# Rattus norvegicus Tppp (Tubulin polymerization-promoting protein)

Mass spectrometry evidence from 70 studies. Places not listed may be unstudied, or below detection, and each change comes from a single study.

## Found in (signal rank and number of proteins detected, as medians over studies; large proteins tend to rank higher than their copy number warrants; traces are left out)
• cerebral cortex | no. 90 of 3900 (1 study)
• brain | no. 100 of 3300 (7 studies, 33 to 1400)
• spinal dorsal horn | no. 74 of 1700 (1 study)
• nucleus accumbens | no. 150 of 5900 (2 studies, 140 to 160)
• medial prefrontal cortex | no. 130 of 4500 (1 study)
• cerebellum molecular layer | no. 160 of 5100 (1 study)
• neocortex | no. 130 of 3300 (1 study)
• cerebellar white matter | no. 170 of 4900 (1 study)
• visual cortex | no. 130 of 1900 (1 study)
• medial amygdala | no. 200 of 4500 (1 study)
• hippocampus | no. 210 of 4200 (10 studies, middle half 150 to 240)
• frontal cortex | no. 250 of 5800 (2 studies, 130 to 370)
• spinal cord | no. 280 of 6200 (3 studies, 180 to 470)
• lateral septum | no. 300 of 3800 (1 study)
• left atrium | no. 640 of 5600 (1 study)
• right atrium | no. 680 of 5700 (1 study)
• trigeminal ganglion | no. 700 of 4800 (1 study)
• right ventricle | no. 810 of 5300 (1 study)
• oligodendrocyte precursor cells | no. 660 of 3400 (1 study)
• left ventricle | no. 840 of 5400 (1 study)
• lung | no. 1000 of 7600 (2 studies, 940 to 1100)
• ependymal cells | no. 450 of 1100 (1 study)
• retina | no. 370 of 690 (1 study)
• glomerulus | no. 1200 of 6200 (1 study)
• heart | no. 1000 of 4100 (10 studies, middle half 650 to 1400)
• heart left ventricle | no. 1300 of 3300 (4 studies, 760 to 2100)
• neurointermediate lobe of pituitary | no. 2000 of 7400 (2 studies, 1500 to 2500)
• heart ventricle | no. 1200 of 2100 (1 study)
• PC12 cells | no. 1900 of 3900 (1 study)
• cortical neurons | no. 2200 of 4700 (1 study)
• liver | no. 2100 of 3900 (6 studies, 1300 to 2600)
• cultured neuronal cells | no. 3000 of 6300 (1 study)
• kidney tubules | no. 3200 of 5900 (1 study)
• INS-1E cells | no. 5300 of 10000 (1 study)
• kidney | no. 5200 of 7600 (2 studies, 4800 to 5500)

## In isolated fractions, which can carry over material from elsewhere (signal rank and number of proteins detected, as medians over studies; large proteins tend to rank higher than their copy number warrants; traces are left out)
• striatum, membranes | no. 220 of 2400 (1 study)
• hippocampus, synaptosomes | no. 210 of 2100 (1 study)
• frontal cortex, synaptosomes | no. 390 of 6700 (1 study)
• brain, synaptic vesicles | no. 240 of 2300 (2 studies, 160 to 320)
• hippocampus, synaptoneurosomes | no. 540 of 3800 (1 study)
• prefrontal cortex, synaptosomes | no. 450 of 1800 (1 study)

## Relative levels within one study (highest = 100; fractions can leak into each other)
• lung 100, skeletal muscle 43, kidney 6
• fractions of INS-1E cells: cytoplasm 100, whole 23, membranes 2

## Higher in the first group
• rat primary oligodendrocyte precursor cells differentiated into oligodendrocytes in culture for 72 h after siRNA electroporation | Fbxw7 siRNA knockdown vs non-targeting control siRNA | 1.3× (n=5)
• primary oligodendrocyte precursor cells from neonatal rat cortex, differentiated in culture | 6 days of differentiation vs undifferentiated | 2.7× (n=2)

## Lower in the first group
• colonic epithelial cells isolated from male Wistar Munich rats | bile acid diet (1% w/w, 10 days) vs control diet | 2.1× (n=5)
• liver of adult male Sprague-Dawley rats fed a standard diet | high-dose disulfiram vs control diet | 1.5× (n=8)

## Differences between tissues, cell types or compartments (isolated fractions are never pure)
• femoral bone tissue of rats | defect callus with scaffold vs contralateral bone, diabetic rats, 21 days | 4.6× higher (n=4)
• Rattus norvegicus INS-1E cells | cytoplasm vs total lysate | 3.4× higher (n=3)
• Rattus norvegicus INS-1E cells | membrane fraction vs total lysate | 14× lower (n=3)
• Rattus norvegicus | tubules vs glomeruli, after ex vivo perifusion | 7.1× lower (n=3)
• Rattus norvegicus | lung vs kidney | 15× higher (n=4)
• Rattus norvegicus | leg muscle vs kidney | 7.8× higher (n=4)